## SAOUHSC_01869 – YtxH domain-containing protein, Staphylococcus aureus

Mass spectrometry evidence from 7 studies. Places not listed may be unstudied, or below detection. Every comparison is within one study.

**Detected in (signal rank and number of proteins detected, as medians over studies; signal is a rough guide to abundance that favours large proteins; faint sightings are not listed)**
cultured cells — rank 380 of 1500 (6 studies, 81 to 640)

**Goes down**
ciprofloxacin-resistant Staphylococcus aureus (strain NCTC 8325 background) vs ciprofloxacin-sensitive Staphylococcus aureus (strain NCTC 8325 background) | ciprofloxacin-resistant vs ciprofloxacin-sensitive strain, both in TSB medium | 1.7x (n=3)
Staphylococcus aureus USA300 JE2 strains grown in Mueller-Hinton broth | monensin-resistant mutant 1 vs susceptible parent strain | 1.4x (n=2)
Staphylococcus aureus USA300 JE2 strains grown in Mueller-Hinton broth | monensin-resistant mutant 2 vs susceptible parent strain | 5.6x (n=2)
Staphylococcus aureus USA300 JE2 strains grown in Mueller-Hinton broth | monensin-resistant mutant 3 vs susceptible parent strain | 1.6x (n=2)
Staphylococcus aureus USA300 JE2 strains grown in Mueller-Hinton broth | monensin-resistant mutant 4 vs susceptible parent strain | 6.3x (n=2)

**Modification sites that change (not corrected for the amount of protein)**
T125 phosphorylation (Q2FXH8): Staphylococcus aureus cultures exposed to acidic DMEM | stp deletion vs wild type | 3.6x higher (n=4)
T54 phosphorylation (Q2FXH8): Staphylococcus aureus NCTC 8325 cells | stp deletion vs wild type, both at pH 5.5 | 47x higher (n=4)
T58 phosphorylation (Q2FXH8): Staphylococcus aureus NCTC 8325 cells | stp deletion vs wild type, both at pH 5.5 | 30x higher (n=4)
T58 phosphorylation (Q2FXH8): Staphylococcus aureus NCTC 8325 cells | acidic pH 5.5 vs pH 7.4, wild type | 2.9x lower (n=4)